# Plasma lipids in streptozotocin-diabetic versus non-diabetic male FVB/NJ mice

At 6 weeks of age, male FVB/NJ mice received five daily intraperitoneal injections of streptozotocin (55 mg/kg) or citrate buffer vehicle. Streptozotocin is taken up through the GLUT2 transporter and destroys pancreatic beta cells, producing insulin-deficient diabetes that models type 1 diabetes. After 16 weeks of untreated diabetes, plasma was collected and profiled with a targeted LC-MS/MS lipid panel, as part of a study of diabetic cardiomyopathy.

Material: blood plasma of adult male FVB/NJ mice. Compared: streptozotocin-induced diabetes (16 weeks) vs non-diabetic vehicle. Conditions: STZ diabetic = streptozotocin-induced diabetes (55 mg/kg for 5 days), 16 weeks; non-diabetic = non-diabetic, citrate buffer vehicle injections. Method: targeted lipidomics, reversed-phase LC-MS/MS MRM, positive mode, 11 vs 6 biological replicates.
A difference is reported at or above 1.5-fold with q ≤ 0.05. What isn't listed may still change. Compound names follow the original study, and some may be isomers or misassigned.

Of 658 compounds tested, 126 were higher and 175 lower in “STZ diabetic” than in “non-diabetic”.

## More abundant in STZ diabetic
TG 50:0	7.9x, 11/11 agree, q=2e-05
TG 18:0_36:2	7.3x, 11/11 agree, q=3e-05
DG 18:0_18:2	6.8x, 11/11 agree, q=3e-05
DG 18:2_18:2	6.7x, 11/11 agree, q=0.0002
TG 18:0_36:0	6.2x, 11/11 agree, q=9e-05
DG 18:1_18:3	5.8x, 11/11 agree, q=0.0002
TG 51:1	5.7x, 11/11 agree, q=0.0002
TG 54:0	5.7x, 11/11 agree, q=0.0004
TG 22:6_36:4	5.6x, 11/11 agree, q=8e-06
TG 52:1	5.4x, 11/11 agree, q=9e-05
TG 18:1_35:1	5.3x, 10/11 agree, q=0.0007
TG 18:2_36:1	5.1x, 11/11 agree, q=4e-05
TG 53:2	5.1x, 11/11 agree, q=0.0009
TG 51:0	5x, 11/11 agree, q=0.0004
DG 18:1_18:2	4.9x, 11/11 agree, q=0.0003
TG 54:7	4.8x, 10/11 agree, q=0.001
TG 18:3_36:3	4.8x, 11/11 agree, q=0.0002
DG 18:0_18:1	4.7x, 11/11 agree, q=0.0002
TG 18:1_36:0	4.6x, 11/11 agree, q=0.0008
TG 54:3	4.5x, 11/11 agree, q=0.0002
TG 48:0	4.4x, 11/11 agree, q=9e-05
TG 18:1_36:2	4.4x, 11/11 agree, q=0.0002
TG 17:1_36:1	4.3x, 10/11 agree, q=0.002
TG 58:10	4.2x, 11/11 agree, q=7e-05
TG 54:2	4.1x, 10/11 agree, q=0.0006
TG 54:6	4.1x, 11/11 agree, q=0.0005
TG 54:1	4x, 10/11 agree, q=0.001
DG 16:0_18:2	3.9x, 11/11 agree, q=0.002
TG 22:6_36:3	3.8x, 11/11 agree, q=1e-05
TG 18:3_36:2	3.7x, 11/11 agree, q=0.0002
DG 16:0_16:0	3.5x, 11/11 agree, q=0.0009
TG 54:5	3.3x, 11/11 agree, q=0.0008
TG 18:2_36:2	3.3x, 11/11 agree, q=0.0002
TG 54:4	3.3x, 11/11 agree, q=0.0002
TG 51:2	3.2x, 10/11 agree, q=0.004
TG 20:4_36:4	3.2x, 11/11 agree, q=0.0008
DG 18:2_22:6	3.1x, 11/11 agree, q=6e-05
TG 56:9	3.1x, 10/11 agree, q=0.003
DG 18:0_20:4	3x, 11/11 agree, q=0.0004
TG 18:3_34:2	3x, 10/11 agree, q=0.003
TG 58:9	3x, 11/11 agree, q=3e-05
TG 22:6_36:2	3x, 11/11 agree, q=2e-05
DG 18:1_18:1	3x, 11/11 agree, q=0.002
TG 50:1	2.9x, 11/11 agree, q=0.001
DG 16:0_22:6	2.9x, 11/11 agree, q=0.0009
TG 52:5	2.8x, 10/11 agree, q=0.007
CAR 18:2	2.8x, 11/11 agree, q=0.003
TG 49:1	2.8x, 11/11 agree, q=0.002
TG O-37:2_17:1	2.7x, 10/11 agree, q=0.03
FA 18:3	2.7x, 11/11 agree, q=0.0005
DG 18:2_20:4	2.6x, 11/11 agree, q=0.003
TG 20:5_36:3	2.6x, 10/11 agree, q=0.002
TG 58:8	2.6x, 11/11 agree, q=0.0001
Cer 17:1;O2/16:0	2.6x, 11/11 agree, q=0.0002
FA 18:2	2.6x, 11/11 agree, q=0.0006
TG 20:5_32:0	2.6x, 10/11 agree, q=0.007
PE 18:0_18:2	2.6x, 11/11 agree, q=0.0001
TG 56:8	2.5x, 10/11 agree, q=0.003
Cer 18:0;O2/16:0	2.5x, 9/11 agree, q=0.01
DG 16:0_22:5	2.4x, 11/11 agree, q=0.02
DG 18:1_20:3	2.4x, 11/11 agree, q=0.01
TG 18:2_34:2	2.4x, 11/11 agree, q=0.006
DG 16:0_18:1	2.4x, 11/11 agree, q=0.01
PE 18:0_18:1	2.3x, 11/11 agree, q=0.0003
TG 22:6_32:0	2.3x, 11/11 agree, q=0.0005
DG 16:0_20:4	2.3x, 11/11 agree, q=0.01
PE 17:0_22:6	2.3x, 11/11 agree, q=2e-06
TG 56:6	2.3x, 10/11 agree, q=0.009
PE 18:1_18:1	2.3x, 11/11 agree, q=0.001
TG 52:4	2.3x, 10/11 agree, q=0.01
DG 18:1_22:6	2.2x, 11/11 agree, q=0.0007
TG 20:4_36:3	2.2x, 10/11 agree, q=0.002
TG 22:6_34:3	2.2x, 10/11 agree, q=0.02
Cer 18:1;O2/16:0	2.2x, 11/11 agree, q=0.0005
DG 14:0_18:2	2.2x, 10/11 agree, q=0.03
TG 18:3_34:1	2.2x, 10/11 agree, q=0.008
TG 56:7	2.1x, 10/11 agree, q=0.007
TG 52:2	2.1x, 10/11 agree, q=0.02
PE 18:1_18:2	2.1x, 11/11 agree, q=0.002
Cer 18:0;O/23:0	2.1x, 10/11 agree, q=0.001
CAR 14:2	2.1x, 11/11 agree, q=0.005
CAR 18:3	2x, 11/11 agree, q=0.002
TG 20:5_34:2	2x, 9/11 agree, q=0.05
CAR 20:4	2x, 11/11 agree, q=0.003
CAR 13:0	2x, 11/11 agree, q=0.005
Cer 19:1;O2/23:0	2x, 9/11 agree, q=0.003
PE 18:0_22:6	2x, 11/11 agree, q=9e-05
PE 17:0_18:2	2x, 11/11 agree, q=0.002
TG 22:6_34:2	1.9x, 10/11 agree, q=0.006
FA 22:6	1.9x, 11/11 agree, q=0.0002
TG 20:4_36:2	1.9x, 10/11 agree, q=0.007
DG 18:1_20:4	1.9x, 10/11 agree, q=0.03
DG 18:1_20:5	1.9x, 9/11 agree, q=0.03
Cer 18:1;O/23:0	1.8x, 10/11 agree, q=0.008
PC 18:2_18:2	1.8x, 10/11 agree, q=0.02
Cer 18:0;O/22:0	1.8x, 10/11 agree, q=0.005
Cer 18:0;O/20:0	1.8x, 10/11 agree, q=0.004
TG 52:3	1.8x, 10/11 agree, q=0.03
DG 18:0_22:6	1.8x, 11/11 agree, q=0.004
Cer 18:0;O/24:0	1.8x, 10/11 agree, q=0.004
FA 18:1	1.8x, 10/11 agree, q=0.01
Cer 18:0;O2/24:0	1.7x, 10/11 agree, q=0.02
PG 36:2	1.7x, 11/11 agree, q=8e-05
PE 18:0_20:3	1.7x, 11/11 agree, q=0.001
CAR 18:1	1.7x, 10/11 agree, q=0.03
Cer 18:1;O/20:0	1.7x, 10/11 agree, q=0.04
LPE 18:2	1.7x, 10/11 agree, q=0.004
CAR 12:1	1.6x, 9/11 agree, q=0.04
Cer 18:1;O2/23:0	1.6x, 10/11 agree, q=0.003
PE P-18:0/20:3	1.6x, 10/11 agree, q=0.004
CAR 15:0	1.6x, 11/11 agree, q=0.002
PE 18:0_20:4	1.6x, 11/11 agree, q=0.001
DG 18:1_22:5	1.6x, 11/11 agree, q=0.04
FA 20:3	1.6x, 9/11 agree, q=0.02
Cer 18:1;O2/18:0	1.6x, 10/11 agree, q=0.01
Cer 18:2;O2/23:0	1.6x, 10/11 agree, q=0.01
TG 20:5_36:2	1.6x, 10/11 agree, q=0.04
Cer 20:1;O2/22:0	1.6x, 9/11 agree, q=0.04
PE 17:0_20:4	1.6x, 10/11 agree, q=0.005
PS 36:2	1.6x, 11/11 agree, q=0.002
PS 38:3	1.5x, 10/11 agree, q=0.02
PS 40:6	1.5x, 11/11 agree, q=0.002
CAR 18:0	1.5x, 10/11 agree, q=0.04
FA 22:5	1.5x, 9/11 agree, q=0.02
PE 16:0_20:3	1.5x, 10/11 agree, q=0.02
FA 22:4	1.5x, 9/11 agree, q=0.05

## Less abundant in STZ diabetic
PE 16:1_20:4	9.5x, 11/11 agree, q=9e-07
CE 16:1	8.3x, 11/11 agree, q=2e-08
CE 22:1	6.9x, 11/11 agree, q=2e-07
SM 16:1;O2/24:1	5.8x, 11/11 agree, q=2e-08
CE 20:5	5.1x, 11/11 agree, q=0.0002
PI 20:0_20:4	4.8x, 11/11 agree, q=8e-06
HexCer 16:1;O2/22:0	4.4x, 11/11 agree, q=0.0001
SM 40:3;O2	4.1x, 11/11 agree, q=2e-08
HexCer 18:2;O2/22:0	4.1x, 11/11 agree, q=2e-05
PE 16:0_16:1	3.6x, 11/11 agree, q=4e-06
CE 22:5	3.6x, 11/11 agree, q=1e-05
CE 17:1	3.5x, 11/11 agree, q=3e-06
LPC 20:0	3.3x, 11/11 agree, q=7e-06
PC 16:1_20:4	3.3x, 11/11 agree, q=0.03
CE 14:0	3.3x, 11/11 agree, q=4e-06
PC 42:7	3.2x, 11/11 agree, q=4e-06
HexCer 18:1;O2/24:1	3.2x, 11/11 agree, q=4e-06
HexCer 18:2;O2/20:0	3.2x, 11/11 agree, q=0.001
GM3 18:1;O2/18:0	3.2x, 11/11 agree, q=4e-05
PC 20:0_20:4	3.1x, 10/11 agree, q=0.0001
CE 24:6	3x, 11/11 agree, q=5e-06
CE 20:3	3x, 11/11 agree, q=0.0001
CE 22:4	3x, 11/11 agree, q=8e-06
PC 36:6	2.9x, 11/11 agree, q=0.0002
LPC 20:1	2.9x, 11/11 agree, q=8e-08
PC 42:5	2.9x, 11/11 agree, q=1e-05
LPC 22:1	2.9x, 11/11 agree, q=8e-07
HexCer 18:1;O2/22:0	2.8x, 11/11 agree, q=9e-05
PC 16:1_18:2	2.8x, 11/11 agree, q=0.0002
Hex2Cer 18:1;O2/24:1	2.8x, 11/11 agree, q=2e-06
PI 18:0_22:5	2.7x, 11/11 agree, q=9e-06
PI 16:0_16:1	2.7x, 11/11 agree, q=1e-05
PE O-16:0/18:2	2.7x, 11/11 agree, q=6e-06
PC 32:1	2.7x, 11/11 agree, q=1e-05
PC O-16:0/16:0	2.7x, 11/11 agree, q=8e-08
Hex2Cer 18:1;O2/20:0	2.6x, 10/11 agree, q=0.002
PC 44:5	2.6x, 11/11 agree, q=1e-05
PI 37:6	2.6x, 11/11 agree, q=2e-05
SM 17:1;O2/24:1	2.6x, 11/11 agree, q=8e-08
CE 24:1	2.6x, 11/11 agree, q=3e-06
PC O-32:1	2.6x, 11/11 agree, q=8e-08
CE 22:6	2.5x, 11/11 agree, q=0.0002
PC O-18:0_18:2	2.5x, 11/11 agree, q=2e-05
LPC O-22:1	2.5x, 11/11 agree, q=1e-07
PC 14:0_22:6	2.5x, 11/11 agree, q=3e-05
PC 42:10	2.5x, 11/11 agree, q=4e-05
LPC 16:1	2.5x, 11/11 agree, q=2e-06
HexCer 18:1;O2/20:0	2.4x, 11/11 agree, q=0.0004
GM3 18:2;O2/24:1	2.4x, 11/11 agree, q=0.009
SM 18:2;O2/14:0	2.4x, 11/11 agree, q=3e-07
PC O-18:0/18:1	2.4x, 11/11 agree, q=5e-06
PC P-16:0/14:0	2.4x, 11/11 agree, q=8e-06
PC O-44:7	2.4x, 11/11 agree, q=6e-06
CE 20:1	2.4x, 11/11 agree, q=0.0007
LPC 14:0	2.4x, 11/11 agree, q=2e-07
PC P-16:0/16:0	2.4x, 11/11 agree, q=2e-08
GM3 18:1;O2/24:1	2.4x, 11/11 agree, q=2e-05
PC 16:1_22:6	2.3x, 11/11 agree, q=6e-05
LPC O-20:0	2.3x, 11/11 agree, q=2e-06
PI 38:5	2.3x, 11/11 agree, q=2e-05
LPC 24:0	2.3x, 11/11 agree, q=1e-07
SM 16:1;O2/23:0 or SM 17:1;O2/22:0	2.3x, 11/11 agree, q=5e-06
PC 44:12	2.2x, 11/11 agree, q=2e-05
PC O-18:0/22:6	2.2x, 11/11 agree, q=2e-05
CE 22:6;O	2.2x, 11/11 agree, q=5e-06
LPC O-18:0	2.2x, 11/11 agree, q=3e-07
SM 18:2;O2/22:0	2.2x, 11/11 agree, q=5e-06
PE O-34:1	2.1x, 11/11 agree, q=5e-06
LPC O-20:1	2.1x, 11/11 agree, q=2e-06
PI 18:0_22:4	2.1x, 11/11 agree, q=0.002
PE P-18:1/18:1	2.1x, 11/11 agree, q=0.001
HexCer 18:2;O2/24:0	2.1x, 11/11 agree, q=0.0005
PC 40:7	2.1x, 11/11 agree, q=0.001
PC O-42:7	2.1x, 11/11 agree, q=1e-05
SM 18:2;O2/20:0	2.1x, 11/11 agree, q=8e-08
PI 16:0_20:3	2x, 10/11 agree, q=0.0002
PC P-42:5	2x, 11/11 agree, q=2e-05
PC 32:2	2x, 10/11 agree, q=0.002
CE 20:0	2x, 11/11 agree, q=0.0001
PI 38:6	2x, 10/11 agree, q=0.0002
LPC 22:4	2x, 11/11 agree, q=2e-06
LPC 22:0	2x, 11/11 agree, q=2e-06
GM3 18:1;O2/22:0	2x, 11/11 agree, q=9e-05
PI 16:0_20:4	2x, 10/11 agree, q=0.0003
PC 42:3	2x, 10/11 agree, q=0.0003
Hex3Cer 18:1;O2/24:1	2x, 11/11 agree, q=0.03
PC O-34:1	2x, 11/11 agree, q=2e-05
PC P-16:0/16:1	2x, 11/11 agree, q=6e-07
PC P-16:0/18:0	2x, 11/11 agree, q=5e-06
Hex3Cer 18:1;O2/20:0	1.9x, 10/10 agree, q=0.004
CE 20:2	1.9x, 11/11 agree, q=0.0004
PC 38:2	1.9x, 11/11 agree, q=0.0007
PE P-16:0/18:1	1.9x, 11/11 agree, q=3e-05
SM 42:3;O2	1.9x, 11/11 agree, q=1e-05
PC P-16:0/18:1	1.9x, 11/11 agree, q=2e-06
PC 42:9	1.9x, 11/11 agree, q=0.0009
LPC 19:0	1.9x, 11/11 agree, q=6e-05
SM 18:1;O2/24:1	1.9x, 11/11 agree, q=0.0002
SM 41:0;O2	1.9x, 11/11 agree, q=0.0007
PE P-18:1/18:2	1.9x, 10/11 agree, q=0.004
SM 17:1;O2/14:0	1.9x, 11/11 agree, q=3e-05
PC 38:7	1.9x, 11/11 agree, q=0.0004
PC O-34:2	1.9x, 11/11 agree, q=0.0005
PC 42:4	1.9x, 11/11 agree, q=0.0001
PC 14:0_16:0	1.9x, 11/11 agree, q=9e-05
PI 18:0_22:6	1.9x, 10/11 agree, q=0.0004
SM 37:1;O2	1.9x, 11/11 agree, q=5e-06
SM 18:0;O2/14:0	1.8x, 11/11 agree, q=1e-05
PC 38:4	1.8x, 10/11 agree, q=0.0008
Cer 17:1;O2/22:0	1.8x, 10/11 agree, q=0.008
PC 16:0;Me_18:1	1.8x, 11/11 agree, q=0.0004
PC 44:4	1.8x, 10/11 agree, q=0.001
SM 18:1;O2/22:0 or SM 16:1;O2/24:0	1.7x, 11/11 agree, q=0.001
PC O-16:0_20:3	1.7x, 11/11 agree, q=0.0001
PC P-18:0/22:6	1.7x, 11/11 agree, q=0.0002
LPC O-24:1	1.7x, 11/11 agree, q=6e-06
CE 15:0	1.7x, 11/11 agree, q=0.0009
HexCer 16:1;O2/24:0	1.7x, 10/10 agree, q=0.004
PC O-36:0	1.7x, 11/11 agree, q=0.0006
LPC 19:1	1.7x, 11/11 agree, q=3e-05
PE O-16:0/20:4	1.7x, 11/11 agree, q=0.0002
LPC O-16:0	1.7x, 11/11 agree, q=2e-06
Hex2Cer 18:1;O2/22:0	1.7x, 11/11 agree, q=0.0002
SM 18:1;O2/20:0 or SM 16:1;O2/22:0	1.7x, 11/11 agree, q=0.0002
PC P-18:0/18:2	1.7x, 11/11 agree, q=0.0006
CE 22:0	1.7x, 11/11 agree, q=0.0006
PC 14:0_20:4	1.7x, 10/11 agree, q=0.01
PI 18:0_20:3	1.7x, 11/11 agree, q=0.001
PI 16:0;Me_20:4 or PI 17:0_20:4	1.7x, 10/11 agree, q=0.0009
HexCer 18:1;O2/24:0	1.7x, 11/11 agree, q=0.004
CE 16:2	1.7x, 11/11 agree, q=0.002
PC P-18:0/22:5	1.7x, 11/11 agree, q=0.0004
PI 18:0_20:2	1.7x, 11/11 agree, q=0.001
CE 24:5	1.6x, 11/11 agree, q=0.003
PC P-16:0/22:6	1.6x, 11/11 agree, q=2e-05
PC 18:0_22:5 or PC 20:1_20:4	1.6x, 11/11 agree, q=0.002
PIP 38:4	1.6x, 10/11 agree, q=0.001
CE 20:4	1.6x, 11/11 agree, q=0.008
PC 16:0_18:1	1.6x, 10/11 agree, q=0.002
CE 18:2;O	1.6x, 11/11 agree, q=0.0003
PI 34:0	1.6x, 10/11 agree, q=0.02
PC O-40:5	1.6x, 11/11 agree, q=0.001
PC 31:1	1.6x, 10/11 agree, q=0.003
LPC 17:1	1.6x, 11/11 agree, q=0.0003
PC 16:0_16:0	1.6x, 10/11 agree, q=0.01
PI 39:6	1.6x, 10/11 agree, q=0.002
LPC 20:2	1.6x, 11/11 agree, q=0.0002
PE P-16:0/22:5	1.6x, 11/11 agree, q=0.0005
CE 24:4	1.6x, 11/11 agree, q=0.002
SM 42:4;O2	1.6x, 11/11 agree, q=0.0001
PC O-16:0_22:6	1.6x, 10/11 agree, q=0.001
CE 20:4;O	1.6x, 11/11 agree, q=0.0006
PC 18:0_22:4	1.6x, 10/11 agree, q=0.004
LPC 22:5	1.6x, 11/11 agree, q=0.0005
PC 33:1	1.6x, 10/11 agree, q=0.004
LPC 20:5	1.6x, 10/11 agree, q=0.009
GM3 18:1;O2/24:0	1.6x, 11/11 agree, q=0.004
Hex3Cer 18:1;O2/16:0	1.6x, 11/11 agree, q=0.03
PC 42:6	1.6x, 10/11 agree, q=0.001
SM 18:1;O2/14:0 or SM 16:1;O2/16:0	1.6x, 11/11 agree, q=0.0002
PC P-18:1/18:1	1.6x, 11/11 agree, q=0.0002
PC P-38:5	1.6x, 10/11 agree, q=0.0008
CE 16:0	1.6x, 11/11 agree, q=0.001
CE 18:3	1.5x, 11/11 agree, q=0.02
Hex2Cer 18:1;O2/24:0	1.5x, 10/11 agree, q=0.02
PC O-42:5	1.5x, 10/11 agree, q=0.003
LPC P-16:0	1.5x, 11/11 agree, q=9e-05
PC P-36:3	1.5x, 11/11 agree, q=0.0001
PE P-16:0/18:2	1.5x, 11/11 agree, q=0.0004
PE 20:0_20:4	1.5x, 9/11 agree, q=0.02
PC 16:0;Me_22:6	1.5x, 11/11 agree, q=0.005
PC 18:0_22:5	1.5x, 10/11 agree, q=0.02
PC O-18:0/20:4	1.5x, 10/11 agree, q=0.001
PE P-16:0/22:4	1.5x, 10/11 agree, q=0.001
PI 18:0_20:4	1.5x, 10/11 agree, q=0.01

Triacylglycerols and diacylglycerols dominate the largest increases in diabetic plasma, including saturated species such as TG 50:0 and TG 54:0. This fits the hypertriglyceridaemia of insulin deficiency. Species carrying palmitoleate (16:1), including CE 16:1, PE 16:1_20:4 and PC 16:1_18:2, fall along with several hexosylceramides, which is consistent with reduced desaturase activity when insulin is lacking.